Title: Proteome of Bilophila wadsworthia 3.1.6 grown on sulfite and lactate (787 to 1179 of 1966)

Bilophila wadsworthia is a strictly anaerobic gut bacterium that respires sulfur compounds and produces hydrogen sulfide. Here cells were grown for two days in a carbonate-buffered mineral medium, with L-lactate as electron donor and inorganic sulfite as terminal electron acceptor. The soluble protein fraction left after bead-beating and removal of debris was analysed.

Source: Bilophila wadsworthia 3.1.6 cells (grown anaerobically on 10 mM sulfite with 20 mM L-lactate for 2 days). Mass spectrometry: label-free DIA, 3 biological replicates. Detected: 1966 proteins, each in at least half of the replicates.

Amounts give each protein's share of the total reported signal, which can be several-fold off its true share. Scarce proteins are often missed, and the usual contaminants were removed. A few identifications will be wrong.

2563293158 (glycyl-tRNA synthetase beta chain): 120 ppm; 2563290745 (peptide/nickel transport system ATP-binding protein): 120 ppm; 2563290939 (hypothetical protein): 120 ppm; 2563290785 (fused signal recognition particle receptor): 120 ppm; 2563293182 (hypothetical protein): 120 ppm; 2563290627 (NADPH-dependent FMN reductase): 120 ppm; 2563291873 (quinolinate synthase): 110 ppm; 2563290831 (small subunit ribosomal protein S14): 110 ppm; 2563290226 (type III secretion system chaperone SycN): 110 ppm; 2563291149 (methylenetetrahydrofolate--tRNA-(uracil-5-)-methyltransferase): 110 ppm; 2563292756 (dihydrolipoyl dehydrogenase): 110 ppm; 2563291098 (signal peptidase I): 110 ppm; 2563290805 (polar amino acid transport system ATP-binding protein): 110 ppm; 2563292936 (TRAP-type transport system periplasmic protein): 110 ppm; 2563290196 (argininosuccinate lyase): 110 ppm; 2563292064 (16S rRNA processing protein RimM): 110 ppm; 2563291335 (3-phosphoshikimate 1-carboxyvinyltransferase): 110 ppm.
2563291620 (UDP-glucuronate 4-epimerase): 110 ppm; 2563292243 (H+/Na+-translocating ferredoxin:NAD+ oxidoreductase subunit B): 110 ppm; 2563290509 (large subunit ribosomal protein L31): 110 ppm; 2563293199 (urease subunit beta): 110 ppm; 2563293326 (GTP-binding protein): 110 ppm; 2563290625 (ribonuclease R): 110 ppm; 2563289799 (multimeric flavodoxin WrbA): 110 ppm; 2563290984 (hydrogenase small subunit): 110 ppm; 2563293173 (molybdopterin/thiamine biosynthesis adenylyltransferase): 110 ppm; 2563291948 (transcription termination factor Rho): 110 ppm; 2563289972 (glycine reductase complex component B subunit alpha and beta): 110 ppm; 2563293038 (VCBS repeat-containing protein): 110 ppm; 2563291881 (transcription antitermination protein NusB): 110 ppm; 2563292908 (TRAP transporter 4TM/12TM fusion protein): 110 ppm; 2563293389 (4-aminobutyrate aminotransferase-like enzyme): 110 ppm; 2563292392 (cysteine synthase): 110 ppm; 2563289883 (heavy-metal-associated domain-containing protein): 110 ppm.
2563291099 (5-(carboxyamino)imidazole ribonucleotide mutase): 110 ppm; 2563291064 (succinate dehydrogenase iron-sulfur subunit): 110 ppm; 2563290146 (arabinose-5-phosphate isomerase): 110 ppm; 2563291762 (ribosome-binding ATPase): 110 ppm; 2563291719 (ribonuclease J): 110 ppm; 2563290384 (multimeric flavodoxin WrbA): 110 ppm; 2563291604 (membrane fusion protein, multidrug efflux system): 110 ppm; 2563293193 (glutamate carboxypeptidase): 110 ppm; 2563290995 (asparaginyl-tRNA synthetase): 110 ppm; 2563292856 (gluconate 5-dehydrogenase): 110 ppm; 2563291971 (UDP-N-acetylglucosamine--N-acetylmuramyl-(pentapeptide) pyrophosphoryl-undecaprenol N-acetylglucosamine transferase): 110 ppm; 2563291282 (uncharacterized protein): 110 ppm; 2563290028 (anthranilate phosphoribosyltransferase): 110 ppm; 2563290724 (carbamoyl-phosphate synthase small subunit): 110 ppm; 2563290823 (methionyl aminopeptidase): 110 ppm; 2563292545 (formate dehydrogenase major subunit): 110 ppm; 2563291862 (zinc transport system substrate-binding protein): 110 ppm.
2563291500 (UDPglucose 6-dehydrogenase): 100 ppm; 2563291101 (phenylacetate-CoA ligase): 100 ppm; 2563292485 (hypothetical protein): 100 ppm; 2563292104 (response regulator receiver domain-containing protein): 100 ppm; 2563291866 (D-glycero-beta-D-manno-heptose 1-phosphate adenylyltransferase): 100 ppm; 2563291384 (histidinol-phosphatase (PHP family)): 100 ppm; 2563293440 (7,8-dihydropterin-6-yl-methyl-4-(beta-D-ribofuranosyl)aminobenzene 5'-phosphate synthase): 100 ppm; 2563291883 (3,4-dihydroxy 2-butanone 4-phosphate synthase / GTP cyclohydrolase II): 100 ppm; 2563291951 (hypothetical protein): 100 ppm; 2563290150 (ABC transport system ATP-binding/permease protein): 100 ppm; 2563291439 (predicted Zn finger-like uncharacterized protein): 100 ppm; 2563291014 (4Fe-4S dicluster protein): 100 ppm; 2563293441 (amino acid transporter, AAT family): 100 ppm; 2563291291 (TolB protein): 100 ppm; 2563292073 (D-3-phosphoglycerate dehydrogenase): 100 ppm; 2563292131 (NitT/TauT family transport system substrate-binding protein): 100 ppm; 2563292412 (glycosyltransferase involved in cell wall biosynthesis): 100 ppm.
2563290611 (uncharacterized protein DUF3467): 100 ppm; 2563292125 (hypothetical protein): 100 ppm; 2563290706 (ROS/MUCR transcriptional regulator protein): 100 ppm; 2563289710 (ABC-type nitrate/sulfonate/bicarbonate transport system ATPase subunit): 100 ppm; 2563292365 (phospholipid/cholesterol/gamma-HCH transport system substrate-binding protein): 100 ppm; 2563290469 (rod shape-determining protein MreB and related proteins): 100 ppm; 2563291789 (uncharacterized membrane protein YadS): 100 ppm; 2563290618 (imidazoleglycerol-phosphate dehydratase): 100 ppm; 2563291152 (aspartyl-tRNA(Asn)/glutamyl-tRNA(Gln) amidotransferase subunit A): 100 ppm; 2563292100 (PAS domain S-box-containing protein): 99 ppm; 2563292762 (ATP-binding protein involved in chromosome partitioning): 99 ppm; 2563293232 (His-Xaa-Ser system protein HxsD): 99 ppm; 2563291386 (ech hydrogenase subunit F): 99 ppm; 2563290228 (tetratricopeptide repeat protein): 99 ppm; 2563293103 (hypothetical protein): 99 ppm; 2563291834 (AMIN domain-containing protein): 99 ppm; 2563290977 (menaquinone reductase, multiheme cytochrome c subunit): 99 ppm.
2563293186 (beta-aspartyl-dipeptidase (metallo-type)): 99 ppm; 2563291904 (hypothetical protein): 98 ppm; 2563290468 (rod shape-determining protein MreC): 98 ppm; 2563291193 (MoeA-like protein): 98 ppm; 2563291128 (threonine synthase): 97 ppm; 2563291561 (ribosome maturation factor RimP): 97 ppm; 2563293350 (PAS domain S-box-containing protein): 97 ppm; 2563292379 (RNA polymerase sigma-54 factor): 96 ppm; 2563292203 (aspartate carbamoyltransferase catalytic subunit): 96 ppm; 2563292990 (glycosyl transferase family 1): 96 ppm; 2563291926 (glutamate-5-semialdehyde dehydrogenase): 96 ppm; 2563289692 (nucleotide-binding universal stress UspA family protein): 95 ppm; 2563291540 (tRNA modification GTPase): 95 ppm; 2563292721 (predicted HicB family RNase H-like nuclease): 95 ppm; 2563291169 (pyridoxine kinase): 95 ppm; 2563290043 (penicillin-binding protein 1A): 95 ppm; 2563292206 (peptide/nickel transport system substrate-binding protein): 95 ppm.
2563291779 (uridylate kinase): 94 ppm; 2563289785 (hypothetical protein): 94 ppm; 2563289704 (prolyl-tRNA editing enzyme YbaK/EbsC (Cys-tRNA(Pro) deacylase)): 94 ppm; 2563291164 (calcineurin-like phosphoesterase family protein): 94 ppm; 2563291647 (oligopeptide/dipeptide ABC transporter ATP-binding protein): 94 ppm; 2563293167 (6-pyruvoyltetrahydropterin/6-carboxytetrahydropterin synthase): 94 ppm; 2563291259 (nitroreductase): 94 ppm; 2563291969 (UDP-N-acetylmuramoylalanine--D-glutamate ligase): 93 ppm; 2563291397 (ABC-type nitrate/sulfonate/bicarbonate transport system substrate-binding protein): 93 ppm; 2563292893 (4-hydroxybutyryl-CoA dehydratase / vinylacetyl-CoA-Delta-isomerase): 93 ppm; 2563289839 (aspartate/methionine/tyrosine aminotransferase): 92 ppm; 2563290400 (protein AroM): 92 ppm; 2563290029 (indole-3-glycerol phosphate synthase): 92 ppm; 2563291213 (glycerol-3-phosphate dehydrogenase (NAD(P)+)): 92 ppm; 2563293043 (anaerobic ribonucleoside-triphosphate reductase activating protein): 92 ppm; 2563292696 (acyl-CoA synthetase (AMP-forming)/AMP-acid ligase II): 92 ppm; 2563290862 (hypothetical protein): 91 ppm.
2563291391 (ech hydrogenase subunit A): 91 ppm; 2563291664 (curved DNA-binding protein): 90 ppm; 2563291196 (GTP-binding protein LepA): 90 ppm; 2563289899 (hemoglobin/transferrin/lactoferrin receptor protein): 90 ppm; 2563293194 (putative tricarboxylic transport membrane protein): 90 ppm; 2563291367 (8-oxo-dGTP diphosphatase): 90 ppm; 2563292314 (tetratricopeptide repeat protein): 89 ppm; 2563291661 (CreA protein): 89 ppm; 2563291938 (hypothetical protein): 88 ppm; 2563292830 (Eco29kI-like restriction endonuclease): 88 ppm; 2563292364 (phospholipid/cholesterol/gamma-HCH transport system ATP-binding protein): 88 ppm; 2563289978 (thioredoxin): 88 ppm; 2563290496 (xanthine dehydrogenase accessory factor): 88 ppm; 2563293287 (uncharacterized protein DUF1351): 88 ppm; 2563291492 (ethanolamine utilization protein EutQ (cupin superfamily)): 87 ppm; 2563290860 (uncharacterized protein DUF5666): 87 ppm; 2563292677 (putative redox protein): 87 ppm.
2563289707 (NitT/TauT family transport system ATP-binding protein): 87 ppm; 2563293330 (hypothetical protein): 87 ppm; 2563290169 (2-isopropylmalate synthase): 87 ppm; 2563290356 (L-fucose dehydrogenase): 87 ppm; 2563290131 (uncharacterized protein DUF1090): 86 ppm; 2563291226 (glycosyl transferase family 2): 86 ppm; 2563290943 (hypothetical protein): 86 ppm; 2563293047 (phosphoserine phosphatase RsbU/P): 86 ppm; 2563291160 (modulator of FtsH protease HflK): 86 ppm; 2563290444 (putative FmdB family regulatory protein): 85 ppm; 2563290971 (5-bromo-4-chloroindolyl phosphate hydrolysis protein): 85 ppm; 2563290993 (cupin 2 domain-containing protein): 84 ppm; 2563289996 (putative lipoprotein): 84 ppm; 2563291296 (Fur family transcriptional regulator, peroxide stress response regulator): 84 ppm; 2563292927 (fructose-bisphosphate aldolase, class II): 84 ppm; 2563293029 (hypothetical protein): 84 ppm; 2563291220 (phenylacetate-coenzyme A ligase PaaK-like adenylate-forming protein): 84 ppm.
2563290082 (type I restriction enzyme M protein): 83 ppm; 2563290195 (argininosuccinate synthase): 83 ppm; 2563291056 (D-3-phosphoglycerate dehydrogenase / 2-oxoglutarate reductase): 83 ppm; 2563291872 (L-aspartate oxidase): 83 ppm; 2563291752 (phosphoglucosamine mutase): 83 ppm; 2563290114 (SsrA-binding protein): 83 ppm; 2563291223 (glycosyl transferase family 1): 83 ppm; 2563292694 (oligopeptide/dipeptide ABC transporter ATP-binding protein): 83 ppm; 2563290735 (mannose-1-phosphate guanylyltransferase/mannose-6-phosphate isomerase): 83 ppm; 2563291966 (UDP-N-acetylmuramoyl-L-alanyl-D-glutamate--2,6-diaminopimelate ligase): 83 ppm; 2563290759 (5'-deoxynucleotidase YfbR-like HD superfamily hydrolase): 82 ppm; 2563291447 (amino-acid racemase): 82 ppm; 2563292154 (succinyl-CoA synthetase alpha subunit): 82 ppm; 2563291068 (peptidoglycan lytic transglycosylase A): 82 ppm; 2563292855 (deoxyribose-phosphate aldolase): 82 ppm; 2563291462 (peptidyl-tRNA hydrolase, PTH1 family): 82 ppm; 2563292008: 82 ppm.
2563291932 (SNF2 family DNA or RNA helicase): 82 ppm; 2563292552 (GntR family transcriptional regulator): 82 ppm; 2563290907 (phosphoribosyl-AMP cyclohydrolase): 82 ppm; 2563292548 (putative tricarboxylic transport membrane protein): 82 ppm; 2563290188 (formyltetrahydrofolate synthetase): 81 ppm; 2563293157 (glycyl-tRNA synthetase alpha chain): 81 ppm; 2563292547 (FdhE protein): 81 ppm; 2563291329 (cell division protein ZapA): 80 ppm; 2563291060 (surface carbohydrate biosynthesis protein (TIGR04326 family)): 80 ppm; 2563291605 (multidrug efflux pump): 79 ppm; 2563292881 (thioredoxin): 79 ppm; 2563290761 (DNA mismatch repair protein MutL): 79 ppm; 2563290783 (hypothetical protein): 79 ppm; 2563292761 (wyosine [tRNA(Phe)-imidazoG37] synthetase (radical SAM superfamily)): 79 ppm; 2563290946 (phage major head subunit gpT-like protein): 78 ppm; 2563293354 (outer membrane protein, adhesin transport system): 78 ppm; 2563292359 (fructose-1,6-bisphosphatase II): 78 ppm.
2563289827 (hypothetical protein): 78 ppm; 2563291885 (diaminohydroxyphosphoribosylaminopyrimidine deaminase / 5-amino-6-(5-phosphoribosylamino)uracil reductase): 78 ppm; 2563290352 (formylmethanofuran dehydrogenase subunit E): 77 ppm; 2563290833 (large subunit ribosomal protein L24): 77 ppm; 2563292106 (hypothetical protein): 77 ppm; 2563291265 (adenosine kinase): 77 ppm; 2563290019 (hypothetical protein): 77 ppm; 2563292331 (tRNA N6-adenosine threonylcarbamoyltransferase): 77 ppm; 2563291946 (aminobenzoyl-glutamate utilization protein A): 77 ppm; 2563290764 (hydrogenase expression/formation protein HypE): 77 ppm; 2563293403 (glycosyl transferase family 4): 77 ppm; 2563290401 (guanine deaminase): 77 ppm; 2563292090 (hypothetical protein): 76 ppm; 2563292157 (glycolate dehydrogenase FAD-linked subunit): 76 ppm; 2563293390 (carboxylesterase): 76 ppm; 2563289979 (glycine/sarcosine/betaine reductase complex component A): 76 ppm; 2563291327 (bifunctional UDP-N-acetylglucosamine pyrophosphorylase / glucosamine-1-phosphate N-acetyltransferase): 76 ppm.
2563291485 (isethionate sulfite-lyase activating enzyme): 76 ppm; 2563292305 (hypothetical protein): 76 ppm; 2563289688 (hypothetical protein): 76 ppm; 2563292058 (molybdopterin-guanine dinucleotide biosynthesis adapter protein): 75 ppm; 2563293472 (glycine cleavage system H protein): 75 ppm; 2563291126 (hypothetical protein): 75 ppm; 2563293362 (hypothetical protein): 75 ppm; 2563293274 (phage repressor protein C with HTH and peptisase S24 domain): 75 ppm; 2563291350 (methionyl-tRNA formyltransferase): 75 ppm; 2563292404 (5'-methylthioadenosine phosphorylase): 75 ppm; 2563290961 (uncharacterized protein): 75 ppm; 2563290475 (guanylate kinase): 74 ppm; 2563290723 (3-deoxy-manno-octulosonate cytidylyltransferase (CMP-KDO synthetase)): 74 ppm; 2563291517 (acetylglutamate kinase): 74 ppm; 2563290446 (NAD+ kinase): 74 ppm; 2563292884 (arylsulfatase A-like enzyme): 74 ppm; 2563291619 (uncharacterized protein DUF2333): 74 ppm.
2563291498 (ATP-dependent HslUV protease, peptidase subunit HslV): 74 ppm; 2563293456 (N-acyl-D-amino-acid deacylase): 73 ppm; 2563292502 (uncharacterized protein YbbK (DUF523 family)): 73 ppm; 2563292380 (lipopolysaccharide export system ATP-binding protein): 73 ppm; 2563292964 (corrinoid protein of di/trimethylamine methyltransferase): 73 ppm; 2563291389 (ech hydrogenase subunit C): 73 ppm; 2563290541 (uncharacterized protein DUF4384): 73 ppm; 2563290215 (type III secretion protein C): 73 ppm; 2563290208 (hypothetical protein): 73 ppm; 2563290780 (peptidoglycan lytic transglycosylase G): 72 ppm; 2563290603 (cytochrome c peroxidase): 72 ppm; 2563289869 (AAA domain-containing protein): 72 ppm; 2563290697 (nickel transport protein): 72 ppm; 2563290040 (cytochrome bd ubiquinol oxidase subunit I): 72 ppm; 2563291884 (riboflavin synthase): 72 ppm; 2563292428 (HTH-type transcriptional regulator / antitoxin MqsA): 72 ppm; 2563292505 (flavocytochrome c): 72 ppm.
2563292341 (acetolactate synthase I/II/III large subunit): 71 ppm; 2563292911 (hypothetical protein): 71 ppm; 2563292339 (YggT family protein): 71 ppm; 2563291316 (phosphate starvation-inducible protein PhoH and related proteins): 71 ppm; 2563292356 (energy-dependent translational throttle protein EttA): 71 ppm; 2563291357 (L-serine dehydratase): 71 ppm; 2563291933 (peptide/nickel transport system substrate-binding protein): 71 ppm; 2563293215 (outer membrane receptor for ferrienterochelin and colicin): 71 ppm; 2563290152 (pyridoxal 5'-phosphate synthase pdxT subunit): 70 ppm; 2563291454 (branched-chain amino acid transport system ATP-binding protein): 70 ppm; 2563291579 (CopG family transcriptional regulator, nickel-responsive regulator): 70 ppm; 2563293358 (hypothetical protein): 70 ppm; 2563290194 (hydroxyacylglutathione hydrolase): 70 ppm; 2563290121 (ribulose-phosphate 3-epimerase): 70 ppm; 2563290815 (GAF domain-containing protein): 69 ppm; 2563290016 (membrane fusion protein, macrolide-specific efflux system): 69 ppm; 2563291018 (anaerobic carbon-monoxide dehydrogenase iron sulfur subunit): 69 ppm.
2563291906 (uncharacterized membrane protein): 69 ppm; 2563292068 (chorismate synthase): 68 ppm; 2563292390 (long-chain acyl-CoA synthetase): 68 ppm; 2563291773 (tRNA threonylcarbamoyladenosine biosynthesis protein TsaB): 68 ppm; 2563290486 (serine O-acetyltransferase): 68 ppm; 2563290731 (ATP-dependent Clp protease ATP-binding subunit ClpA): 68 ppm; 2563290383 (predicted amidohydrolase YtcJ): 68 ppm; 2563290539 (helix-turn-helix protein): 68 ppm; 2563291627 (AAA domain-containing protein): 68 ppm; 2563293025 (replicative DNA helicase): 68 ppm; 2563290344 (misacylated tRNA(Ala) deacylase): 68 ppm; 2563290235 (hypothetical protein): 68 ppm; 2563291963 (16S rRNA (cytosine1402-N4)-methyltransferase): 68 ppm; 2563292370 (DNA ligase (NAD+)): 68 ppm; 2563291225 (acetyltransferase-like isoleucine patch superfamily enzyme): 68 ppm; 2563292369 (excinuclease ABC subunit B): 67 ppm; 2563293482 (5-methylthioadenosine/S-adenosylhomocysteine deaminase): 67 ppm.
2563292792 (tail assembly chaperone): 67 ppm; 2563289851 (hypothetical protein): 67 ppm; 2563290380 (putative tricarboxylic transport membrane protein): 67 ppm; 2563291095 (sialic acid synthase SpsE): 67 ppm; 2563291147 (uncharacterized protein): 66 ppm; 2563291393 (peptide chain release factor 2): 66 ppm; 2563291859 (aspartate ammonia-lyase): 66 ppm; 2563293198 (urease subunit gamma): 66 ppm; 2563291340 (ADP-dependent NAD(P)H-hydrate dehydratase / NAD(P)H-hydrate epimerase): 65 ppm; 2563290563 (uncharacterized protein DUF87): 65 ppm; 2563292148 (quercetin dioxygenase-like cupin family protein): 65 ppm; 2563289882 (hypothetical protein): 65 ppm; 2563290163 (uncharacterized protein): 65 ppm; 2563290913 (poly(A) polymerase): 65 ppm; 2563290771 (uncharacterized protein DUF4198): 65 ppm; 2563290000 (branched-chain amino acid transport system ATP-binding protein): 65 ppm; 2563291892 (phosphate acyltransferase): 65 ppm.
2563291295 (biopolymer transport protein TolQ): 65 ppm; 2563291281 (uncharacterized protein DUF748): 64 ppm; 2563290474 (extracellular matrix regulatory protein A): 64 ppm; 2563292313 (uncharacterized protein DUF4037): 64 ppm; 2563291827 (protein Tex): 64 ppm; 2563291129 (outer membrane putative beta-barrel porin/alpha-amylase): 64 ppm; 2563290749: 64 ppm; 2563291244 (FdhD protein): 64 ppm; 2563291016 (ech hydrogenase subunit E): 64 ppm; 2563291553 (potassium-dependent mechanosensitive channel): 64 ppm; 2563290044 (histidinol dehydrogenase): 64 ppm; 2563291031 (purine-nucleoside/S-methyl-5'-thioadenosine phosphorylase / adenosine deaminase): 63 ppm; 2563293458 (dihydropyrimidinase): 62 ppm; 2563291182 (N-acetylmuramoyl-L-alanine amidase): 62 ppm; 2563293096 (hypothetical protein): 62 ppm; 2563292682 (glycine cleavage system H protein): 62 ppm; 2563290702 (amidase): 62 ppm.
2563289975 (thioredoxin reductase (NADPH)): 62 ppm; 2563291365 (biotin protein ligase-like protein): 62 ppm; 2563290320 (two-component system, sensor histidine kinase and response regulator): 62 ppm; 2563293346 (uncharacterized protein): 62 ppm; 2563291546 (hypothetical protein): 61 ppm; 2563290448 (uncharacterized protein DUF4254): 61 ppm; 2563291781 (dTDP-4-amino-4,6-dideoxygalactose transaminase): 61 ppm; 2563293331 (hypothetical protein): 61 ppm; 2563290209 (type III secretion protein J): 61 ppm; 2563291030 (5-formyltetrahydrofolate cyclo-ligase): 61 ppm; 2563290813 (uncharacterized protein): 60 ppm; 2563291369: 60 ppm; 2563291070 (ABC-type nitrate/sulfonate/bicarbonate transport system substrate-binding protein): 60 ppm; 2563292265 (hypothetical protein): 60 ppm; 2563291544 (ribonuclease P protein component): 60 ppm; 2563289691 (Na+/H+-dicarboxylate symporter): 59 ppm; 2563291092 (glucose-1-phosphate cytidylyltransferase): 59 ppm.
2563291134 (murein DD-endopeptidase MepM/ murein hydrolase activator NlpD): 59 ppm; 2563290233 (regulatory Fis family protein): 59 ppm; 2563291742 (radical SAM family protein): 59 ppm; 2563292656 (uncharacterized protein): 59 ppm; 2563291352 (tRNA-dihydrouridine synthase B): 59 ppm; 2563289664 (4-hydroxy-tetrahydrodipicolinate synthase): 59 ppm; 2563290664 (Autographiviridae portal protein): 59 ppm; 2563290186 (methylenetetrahydrofolate dehydrogenase (NADP+) / methenyltetrahydrofolate cyclohydrolase): 59 ppm; 2563291229 (glycosyltransferase involved in cell wall biosynthesis): 59 ppm; 2563292098 (purine nucleosidase): 58 ppm; 2563289900 (anaerobilin synthase): 58 ppm; 2563291148 (23S rRNA pseudouridine1911/1915/1917 synthase): 58 ppm; 2563292406 (methylthioribose-1-phosphate isomerase): 58 ppm; 2563290804 (ribosomal protein L11 methyltransferase): 58 ppm; 2563291829 (peptidoglycan-N-acetylglucosamine deacetylase): 58 ppm; 2563291663 (dynamin family protein): 58 ppm; 2563292297 (diketogulonate reductase-like aldo/keto reductase): 57 ppm.
2563290403 (uncharacterized protein DUF1116): 57 ppm; 2563292411 (sugar transferase (PEP-CTERM system associated)/exopolysaccharide biosynthesis polyprenyl glycosylphosphotransferase): 57 ppm; 2563293309 (hypothetical protein): 57 ppm; 2563292274 (succinate dehydrogenase/fumarate reductase flavoprotein subunit): 57 ppm; 2563289903 (hypothetical protein): 57 ppm; 2563291201 (arginine decarboxylase): 57 ppm; 2563292102 (PAS domain S-box-containing protein): 57 ppm; 2563291139 (predicted Rossmann fold flavoprotein): 56 ppm; 2563293127 (hypothetical protein): 56 ppm; 2563291285 (DNA polymerase III subunit gamma/tau): 56 ppm; 2563291162 (phage repressor protein C with HTH and peptisase S24 domain): 56 ppm; 2563291847 (thiol:disulfide interchange protein): 56 ppm; 2563290350 (DNA segregation ATPase FtsK/SpoIIIE, S-DNA-T family): 56 ppm; 2563290512 (ribonuclease Z): 56 ppm; 2563291299 (lipopolysaccharide heptosyltransferase II): 56 ppm; 2563292143 (type I restriction enzyme M protein): 56 ppm; 2563291118 (sulfatase-modifying factor enzyme 1): 55 ppm.
2563292160 (tryptophan-specific transport protein): 55 ppm; 2563291484 (PAS domain S-box-containing protein): 55 ppm; 2563291776 (phosphatidate cytidylyltransferase): 55 ppm; 2563291011 (formate hydrogenlyase subunit 3/multisubunit Na+/H+ antiporter MnhD subunit): 55 ppm; 2563292675 (DNA-binding GntR family transcriptional regulator): 55 ppm; 2563291523 (glucose-1-phosphate thymidylyltransferase): 55 ppm; 2563291269 (AcrR family transcriptional regulator): 55 ppm; 2563290556 (dynein-related subfamily AAA family protein): 54 ppm; 2563291433 (Tfp pilus assembly protein PilF): 54 ppm; 2563291520 (UDP-N-acetyl-D-glucosamine/UDP-N-acetyl-D-galactosamine dehydrogenase): 54 ppm; 2563290205 (type III secretion protein O): 54 ppm; 2563292556 (methylglyoxal synthase): 54 ppm; 2563292205 (allantoinase): 54 ppm; 2563290056 (DNA-binding GntR family transcriptional regulator): 54 ppm; 2563290170 (amidophosphoribosyltransferase): 54 ppm; 2563292217 (ubiquinone/menaquinone biosynthesis C-methylase UbiE): 54 ppm; 2563291800 (TRAP-type transport system small permease protein): 53 ppm.
2563291432 (hypothetical protein): 53 ppm; 2563292925 (PQQ-dependent dehydrogenase (s-GDH family)): 53 ppm; 2563293336 (Na+:H+ antiporter, NhaC family): 53 ppm; 2563290471 (histidine racemase): 53 ppm; 2563291856 (ABC-type nitrate/sulfonate/bicarbonate transport system substrate-binding protein): 53 ppm; 2563292474 (formylmethanofuran dehydrogenase subunit E): 53 ppm; 2563291499 (holo-[acyl-carrier protein] synthase): 53 ppm; 2563291640 (uncharacterized protein): 52 ppm; 2563291515 (branched-chain amino acid transport system ATP-binding protein): 52 ppm; 2563292862 (TRAP-type transport system periplasmic protein): 52 ppm; 2563292164 (NAD(P)-dependent dehydrogenase (short-subunit alcohol dehydrogenase family)): 52 ppm; 2563290203 (type III secretion protein Q): 52 ppm; 2563291359 (molecular chaperone DnaJ): 51 ppm; 2563292334 (outer membrane protein assembly factor BamD): 51 ppm; 2563290903 (phosphoglycerol transferase MdoB-like AlkP superfamily enzyme): 51 ppm; 2563291962 (transcriptional regulator MraZ): 51 ppm; 2563290214 (type III secretion protein D): 51 ppm.
2563290425 (UDP-N-acetylglucosamine acyltransferase): 51 ppm; 2563290080 (predicted nucleotide-binding protein with TIR-like domain): 51 ppm.